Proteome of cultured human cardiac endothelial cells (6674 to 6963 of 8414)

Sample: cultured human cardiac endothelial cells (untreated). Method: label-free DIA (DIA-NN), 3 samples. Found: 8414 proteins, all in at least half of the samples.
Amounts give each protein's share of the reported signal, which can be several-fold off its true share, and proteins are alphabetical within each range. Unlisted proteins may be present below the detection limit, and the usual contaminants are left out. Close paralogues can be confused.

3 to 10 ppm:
Symbol	Protein
ABHD4	(Lyso)-N-acylphosphatidylethanolamine lipase
AFF1	AF4/FMR2 family member 1
ALKBH3	Alpha-ketoglutarate-dependent dioxygenase alkB homolog 3
ALKBH8	tRNA (carboxymethyluridine(34)-5-O)-methyltransferase ALKBH8
AMBRA1	Activating molecule in BECN1-regulated autophagy protein 1
AMOTL1	Angiomotin-like protein 1
AMZ2	Archaemetzincin-2
ANAPC10	Anaphase-promoting complex subunit 10
ANGPT1	Angiopoietin-1
ANKRD27	Ankyrin repeat domain-containing protein 27
ANKRD39	Ankyrin repeat domain-containing protein 39
ANLN	Anillin
ANTXR1	Anthrax toxin receptor 1
AP4B1	AP-4 complex subunit beta-1
AP4E1	AP-4 complex subunit epsilon-1
APBA2	Amyloid-beta A4 precursor protein-binding family A member 2
ARID2	AT-rich interactive domain-containing protein 2
ARL14EP	ARL14 effector protein
ARRB2	Beta-arrestin-2
ARSD	Arylsulfatase D
ATF2	Cyclic AMP-dependent transcription factor ATF-2
ATP7A	Copper-transporting ATPase 1
BAZ2A	Bromodomain adjacent to zinc finger domain protein 2A
BCL2L2	Bcl-2-like protein 2
BDH1	D-beta-hydroxybutyrate dehydrogenase, mitochondrial
BLOC1S6	Biogenesis of lysosome-related organelles complex 1 subunit 6
BRPF1	Peregrin
BTN3A3	Butyrophilin subfamily 3 member A3
C18orf32	UPF0729 protein C18orf32
C1orf122	Uncharacterized protein C1orf122
C2CD2L	Phospholipid transfer protein C2CD2L
C2orf69	Mitochondrial protein C2orf69
C9orf78	Splicing factor C9orf78
CADPS2	Calcium-dependent secretion activator 2
CAMK4	Calcium/calmodulin-dependent protein kinase type IV
CARD10	Caspase recruitment domain-containing protein 10
CARD11	Caspase recruitment domain-containing protein 11
CASTOR1	Cytosolic arginine sensor for mTORC1 subunit 1
CBFA2T2	Protein CBFA2T2
CCDC12	Coiled-coil domain-containing protein 12
CCDC40	Coiled-coil domain-containing protein 40
CCDC59	Thyroid transcription factor 1-associated protein 26
CCDC97	Coiled-coil domain-containing protein 97
CCNL1	Cyclin-L1
CCNL2	Cyclin-L2
CDAN1	Codanin-1
CDC37L1	Hsp90 co-chaperone Cdc37-like 1
CDK13	Cyclin-dependent kinase 13
CFLAR	CASP8 and FADD-like apoptosis regulator
CHIC2	Cysteine-rich hydrophobic domain-containing protein 2
CHST7	Carbohydrate sulfotransferase 7
CKS1B	Cyclin-dependent kinases regulatory subunit 1
CMTR2	Cap-specific mRNA (nucleoside-2'-O-)-methyltransferase 2
CNOT6	CCR4-NOT transcription complex subunit 6
COL11A1	Collagen alpha-1(XI) chain
CYB5R2	NADH-cytochrome b5 reductase 2
DAXX	Death domain-associated protein 6
DCUN1D4	DCN1-like protein 4
DDX59	Probable ATP-dependent RNA helicase DDX59
DDX60	Probable ATP-dependent RNA helicase DDX60
DENND4A	C-myc promoter-binding protein
DENND4B	DENN domain-containing protein 4B
DENND5A	DENN domain-containing protein 5A
DGAT1	Diacylglycerol O-acyltransferase 1
DGKQ	Diacylglycerol kinase theta
DGUOK	Deoxyguanosine kinase, mitochondrial
DHX32	Putative pre-mRNA-splicing factor ATP-dependent RNA helicase DHX32
DIAPH3	Protein diaphanous homolog 3
DLGAP5	Disks large-associated protein 5
DLL4	Delta-like protein 4
DNAJA4	DnaJ homolog subfamily A member 4
DNAJB9	DnaJ homolog subfamily B member 9
DNAJC14	DnaJ homolog subfamily C member 14
DNMT3A	DNA (cytosine-5)-methyltransferase 3A
DOP1B	Protein DOP1B
DPH2	2-(3-amino-3-carboxypropyl)histidine synthase subunit 2
DUSP11	RNA/RNP complex-1-interacting phosphatase
EAF1	ELL-associated factor 1
EBAG9	Receptor-binding cancer antigen expressed on SiSo cells
EFEMP2	EGF-containing fibulin-like extracellular matrix protein 2
ENTPD5	Nucleoside diphosphate phosphatase ENTPD5
EPHB1	Ephrin type-B receptor 1
ERO1B	ERO1-like protein beta
EVL	Ena/VASP-like protein
FAM83G	Protein FAM83G
FAM8A1	Protein FAM8A1
FARP2	FERM, ARHGEF and pleckstrin domain-containing protein 2
FBXL15	F-box/LRR-repeat protein 15
FBXO28	F-box only protein 28
GAB1	GRB2-associated-binding protein 1
GFPT2	Glutamine--fructose-6-phosphate aminotransferase [isomerizing] 2
GLRX2	Glutaredoxin-2, mitochondrial
GNPTG	N-acetylglucosamine-1-phosphotransferase subunit gamma
GPN3	GPN-loop GTPase 3
GPR108	Protein GPR108
GPX3	Glutathione peroxidase 3
GTF2H2C	General transcription factor IIH subunit 2-like protein
HDAC8	Histone deacetylase 8
HEATR6	HEAT repeat-containing protein 6
HERPUD1	Homocysteine-responsive endoplasmic reticulum-resident ubiquitin-like domain member 1 protein
HGFAC	Hepatocyte growth factor activator serine protease
HLCS	Biotin--protein ligase
HMBOX1	Homeobox-containing protein 1
HMCES	Abasic site processing protein HMCES
HMG20B	SWI/SNF-related matrix-associated actin-dependent regulator of chromatin subfamily E member 1-related
HPDL	4-hydroxyphenylpyruvate dioxygenase-like protein
HPS3	BLOC-2 complex member HPS3
HPS5	BLOC-2 complex member HPS5
HUS1	Checkpoint protein HUS1
ICA1	Islet cell autoantigen 1
IFIT3	Interferon-induced protein with tetratricopeptide repeats 3
IFT20	Intraflagellar transport protein 20 homolog
IFT74	Intraflagellar transport protein 74 homolog
IFT81	Intraflagellar transport protein 81 homolog
INO80C	INO80 complex subunit C
ITGA1	Integrin alpha-1
JADE3	Protein Jade-3
KBTBD7	Kelch repeat and BTB domain-containing protein 7
KCTD15	BTB/POZ domain-containing protein KCTD15
KDM3A	Lysine-specific demethylase 3A
KDM4A	Lysine-specific demethylase 4A
KIAA0930	Uncharacterized protein KIAA0930
KLHL26	Kelch-like protein 26
KMT2A	Histone-lysine N-methyltransferase 2A
KMT2D	Histone-lysine N-methyltransferase 2D
KPTN	KICSTOR complex protein kaptin
LGALS3BP	Galectin-3-binding protein
LHPP	Phospholysine phosphohistidine inorganic pyrophosphate phosphatase
LMBRD1	Lysosomal cobalamin transport escort protein LMBD1
LPIN2	Phosphatidate phosphatase LPIN2
LRMDA	Leucine-rich melanocyte differentiation-associated protein
LRRC42	Leucine-rich repeat-containing protein 42
LY75	Lymphocyte antigen 75
MAF1	Repressor of RNA polymerase III transcription MAF1 homolog
MANEA	Glycoprotein endo-alpha-1,2-mannosidase
MAP2K7	Dual specificity mitogen-activated protein kinase kinase 7
MARCHF3	E3 ubiquitin-protein ligase MARCHF3
MAU2	MAU2 chromatid cohesion factor homolog
METTL2B/METTL2A	tRNA N(3)-cytidine methyltransferase METTL2B
METTL5	rRNA N(6)-adenosine-methyltransferase METTL5
MGA	MAX gene-associated protein
MGAT4A	Alpha-1,3-mannosyl-glycoprotein 4-beta-N-acetylglucosaminyltransferase A
MIB1	E3 ubiquitin-protein ligase MIB1
MITD1	MIT domain-containing protein 1
MRM1	rRNA methyltransferase 1, mitochondrial
MRPS18C	Small ribosomal subunit protein bS18m
MRTFA	Myocardin-related transcription factor A
MTFR1	Mitochondrial fission regulator 1
MTUS1	Microtubule-associated tumor suppressor 1
MVB12B	Multivesicular body subunit 12B
MYO9A	Unconventional myosin-IXa
NATD1	Protein NATD1
NCOA4	Nuclear receptor coactivator 4
NOPCHAP1	NOP protein chaperone 1
NOTCH2	Neurogenic locus notch homolog protein 2
NPDC1	Neural proliferation differentiation and control protein 1
NR2C2	Nuclear receptor subfamily 2 group C member 2
NSL1	Kinetochore-associated protein NSL1 homolog
NSMAF	Protein FAN
NSUN5	28S rRNA (cytosine-C(5))-methyltransferase
NUAK1	NUAK family SNF1-like kinase 1
NUDT15	Nucleotide triphosphate diphosphatase NUDT15
NUDT8	Mitochondrial coenzyme A diphosphatase NUDT8
NXT1	NTF2-related export protein 1
ODF2	Outer dense fiber protein 2
ORAI1	Calcium release-activated calcium channel protein 1
ORC2	Origin recognition complex subunit 2
PAN2	PAN2-PAN3 deadenylation complex catalytic subunit PAN2
PAN3	PAN2-PAN3 deadenylation complex subunit PAN3
PCDHGB5	Protocadherin gamma-B5
PCNX3	Pecanex-like protein 3
PDE4DIP	Myomegalin
PHF1	PHD finger protein 1
PHKA1	Phosphorylase b kinase regulatory subunit alpha, skeletal muscle isoform
PI4K2B	Phosphatidylinositol 4-kinase type 2-beta
PIAS1	E3 SUMO-protein ligase PIAS1
PIAS4	E3 SUMO-protein ligase PIAS4
PIGN	GPI ethanolamine phosphate transferase 1
PINX1	PIN2/TERF1-interacting telomerase inhibitor 1
PJA2	E3 ubiquitin-protein ligase Praja-2
PLCL2	Inactive phospholipase C-like protein 2
PLPP1	Phospholipid phosphatase 1
PLXNB1	Plexin-B1
PMS2	Mismatch repair endonuclease PMS2
POGK	Pogo transposable element with KRAB domain
POLD4	DNA polymerase delta subunit 4
POMT1	Protein O-mannosyl-transferase 1
POT1	Protection of telomeres protein 1
PRKRIP1	PRKR-interacting protein 1
PRMT2	Protein arginine N-methyltransferase 2
PROX1	Prospero homeobox protein 1
PRR12	Proline-rich protein 12
PSEN1	Presenilin-1
PTAR1	Protein prenyltransferase alpha subunit repeat-containing protein 1
PTGR2	Prostaglandin reductase 2
PUS3	tRNA pseudouridine(38/39) synthase
PYGO2	Pygopus homolog 2
R3HDM1	R3H domain-containing protein 1
RAB11FIP1	Rab11 family-interacting protein 1
RAD9A	Cell cycle checkpoint control protein RAD9A
RBIS	Ribosomal biogenesis factor
RC3H1	Roquin-1
RGL1	Ral guanine nucleotide dissociation stimulator-like 1
RHOF	Rho-related GTP-binding protein RhoF
RIC8B	Chaperone Ric-8B
RIF1	Telomere-associated protein RIF1
RIOK1	Serine/threonine-protein kinase RIO1
RMDN2	Regulator of microtubule dynamics protein 2
RNASE1	Ribonuclease pancreatic
RNASEH2B	Ribonuclease H2 subunit B
RND3	Rho-related GTP-binding protein RhoE
RNF169	E3 ubiquitin-protein ligase RNF169
RNPC3	RNA-binding region-containing protein 3
RPAIN	RPA-interacting protein
RPGR	X-linked retinitis pigmentosa GTPase regulator
RPS6KC1	Ribosomal protein S6 kinase delta-1
RRN3	RNA polymerase I-specific transcription initiation factor RRN3
SCARA3	Scavenger receptor class A member 3
SCYL3	Protein-associating with the carboxyl-terminal domain of ezrin
SDR39U1	Epimerase family protein SDR39U1
SEMA3A	Semaphorin-3A
SEMA3F	Semaphorin-3F
SENP6	Sentrin-specific protease 6
SESN3	Sestrin-3
SETD2	Histone-lysine N-methyltransferase SETD2
SGMS1	Phosphatidylcholine:ceramide cholinephosphotransferase 1
SH3BP5	SH3 domain-binding protein 5
SH3RF1	E3 ubiquitin-protein ligase SH3RF1
SH3RF3	E3 ubiquitin-protein ligase SH3RF3
SLBP	Histone RNA hairpin-binding protein
SLC25A28	Mitoferrin-2
SLC25A30	Kidney mitochondrial carrier protein 1
SLC2A8	Solute carrier family 2, facilitated glucose transporter member 8
SLC35F2	Solute carrier family 35 member F2
SLC7A6OS	Probable RNA polymerase II nuclear localization protein SLC7A6OS
SLIT2	Slit homolog 2 protein
SMC5	Structural maintenance of chromosomes protein 5
SP1	Transcription factor Sp1
SP3	Transcription factor Sp3
SPDL1	Protein Spindly
SPHK2	Sphingosine kinase 2
SPINDOC	Spindlin interactor and repressor of chromatin-binding protein
ST6GALNAC4	Alpha-N-acetyl-neuraminyl-2,3-beta-galactosyl-1,3-N-acetyl-galactosaminide alpha-2,6-sialyltransferase
STS	Steryl-sulfatase
SUPT7L	STAGA complex 65 subunit gamma
SURF2	Surfeit locus protein 2
SYNC	Syncoilin
SZT2	KICSTOR complex protein SZT2
TAF12	Transcription initiation factor TFIID subunit 12
TAL1	T-cell acute lymphocytic leukemia protein 1
TANGO6	Transport and Golgi organization protein 6 homolog
TCEAL9	Transcription elongation factor A protein-like 9
TCF20	Transcription factor 20
TCF3	Transcription factor E2-alpha
TDP2	Tyrosyl-DNA phosphodiesterase 2
TEFM	Transcription elongation factor, mitochondrial
TLN2	Talin-2
TMEM219	Insulin-like growth factor-binding protein 3 receptor
TMEM223	Transmembrane protein 223
TMEM39B	Transmembrane protein 39B
TMEM59	Transmembrane protein 59
TMSB15A/TMSB15B	Thymosin beta-15A
TOM1L1	TOM1-like protein 1
TRAPPC6A	Trafficking protein particle complex subunit 6A
TRIT1	tRNA dimethylallyltransferase
TRMT10A	tRNA methyltransferase 10 homolog A
TSC1	Hamartin
TUSC3	Dolichyl-diphosphooligosaccharide--protein glycosyltransferase subunit TUSC3
UBE2J2	Ubiquitin-conjugating enzyme E2 J2
UBE2S	Ubiquitin-conjugating enzyme E2 S
UBE2T	Ubiquitin-conjugating enzyme E2 T
ULK1	Serine/threonine-protein kinase ULK1
UPRT	Uracil phosphoribosyltransferase homolog
URGCP	Up-regulator of cell proliferation
VAT1L	Synaptic vesicle membrane protein VAT-1 homolog-like
VEZF1	Vascular endothelial zinc finger 1
VPS13D	Intermembrane lipid transfer protein VPS13D
VPS9D1	VPS9 domain-containing protein 1
VWA1	von Willebrand factor A domain-containing protein 1
WDR20	WD repeat-containing protein 20
ZBTB2	Zinc finger and BTB domain-containing protein 2
ZCCHC2	Zinc finger CCHC domain-containing protein 2
ZCCHC9	Zinc finger CCHC domain-containing protein 9
ZFAND3	AN1-type zinc finger protein 3
ZFY/ZFX	Zinc finger Y-chromosomal protein
ZNF143	Zinc finger protein 143
ZNF593	Zinc finger protein 593
ZNHIT3	Zinc finger HIT domain-containing protein 3
ZNHIT6	Box C/D snoRNA protein 1
ZYG11B	Protein zyg-11 homolog B